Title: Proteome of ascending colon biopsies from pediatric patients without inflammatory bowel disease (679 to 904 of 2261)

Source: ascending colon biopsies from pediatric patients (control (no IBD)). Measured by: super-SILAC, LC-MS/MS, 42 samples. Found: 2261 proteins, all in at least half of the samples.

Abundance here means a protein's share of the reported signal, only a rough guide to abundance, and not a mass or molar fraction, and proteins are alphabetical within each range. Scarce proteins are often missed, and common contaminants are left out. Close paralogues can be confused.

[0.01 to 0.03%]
  ACADM
  ACTR1A
  ADD1
  AFG3L2
  ALDH18A1
  ALDH1B1
  ALDH7A1
  ALYREF
  AP2M1
  APEH
  ARPC5
  ASL
  ASS1
  ATP5ME
  ATP5MF-PTCD1
  ATP5MK
  CACYBP
  CALU
  CAMK2D
  CAST
  CCAR2
  CD44
  CHGA
  CMA1
  CNN1
  COL4A1
  COL4A2
  COPB1
  CORO1B
  CP
  CPT2
  CSE1L
  CTSA
  CTSC
  CTSG
  DCXR
  DDB1
  DDT/DDTL
  DDX1
  DLAT
  DLST
  DNAJA2
  DNM2
  DPP3
  DSG2
  EEF1B2
  EFHD2
  EHD4
  EIF1AX
  EIF3B
  EIF4B
  EIF6
  EML4
  EPB41L2
  ERLIN2
  FAM162A
  FARSB
  FBL
  FDPS
  FN1
  G6PD
  GART
  GLG1
  GLIPR2
  GRB2
  GSTM3
  H2AC21
  HDAC1
  HDLBP
  HIBCH
  HMGA1
  HMGN1
  HNRNPDL
  HPX
  HSD17B10
  HSPH1
  IMPDH2
  KTN1
  LGALS3BP
  LMAN2
  LUC7L2
  MAP4
  MAPK1
  MAPK15
  MAT2A
  ME2
  MT-ATP8
  NACA
  NAP1L4
  NARS1
  NDUFA4
  NDUFB10
  NDUFV1
  NHERF1
  NIPSNAP1
  NMES1
  NOP56
  NUDC
  PCK2
  PHPT1
  PLIN3
  PPA2
  PPP2CB
  PREP
  PRPF8
  PSMB3
  PSMB6
  PSMC1
  PSMC5
  PSMD11
  PSMD13
  PSMD4
  PTMS
  PYCARD
  QARS1
  RAB14
  RALY
  RBBP4
  RBM14
  RBM3
  RCC2
  REEP5
  RPL9
  RTCB
  RUVBL1
  S100A8
  SAR1A
  SARNP
  SARS1
  SEC13
  SEC31A
  SEC61A1
  SERPINA3
  SERPINB6
  SF3B1
  SIAE
  SLC25A24
  SLIRP
  SNRNP70
  SNRPB/SNRPN
  SNRPD3
  SNU13
  SNX2
  SNX3
  SPCS3
  SPINK1
  SSB
  SSR4
  STMN2
  SUCLA2
  SUPT16H
  TARDBP
  TGFBI
  TICAM2/TMED7
  TMED9
  TMEM109
  TMOD3
  TMT1A
  TOMM70
  TPP1
  TXNDC17
  UCHL1
  UGGT1
  UQCRB
  USP5
  VASP
  ZG16

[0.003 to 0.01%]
  AKR7A2
  API5
  ARHGDIB
  CAPRIN1
  CDH1
  CELA3A
  CLTB
  CNN3
  COA3
  CPNE3
  DAD1
  DAZAP1
  DNAJA1
  EIF2S1
  EIF2S3/EIF2S3B
  EIF3D
  EIF3E
  EIF4G1
  EIF4H
  FKBP3
  G3BP1
  GATD3
  HK1
  HLA-B
  HNRNPH2
  HSD11B2
  IARS1
  IGHV3-23
  ITGA6
  IVD
  LBR
  LIN7C
  LPP
  MANF
  NDRG1
  NDUFA2
  NOP58
  NPC2
  NSF
  PCBP2
  PFKP
  PRMT1
  PSAT1
  PSMC3
  PSMD3
  RAB10
  RCN1
  RPL38
  RPS15
  RPS6KA3
  S100A9
  SF3B3
  SNRNP200
  SRP14
  TM9SF3
  TOP1
  UBE2M
  UBE2V2
  VAMP3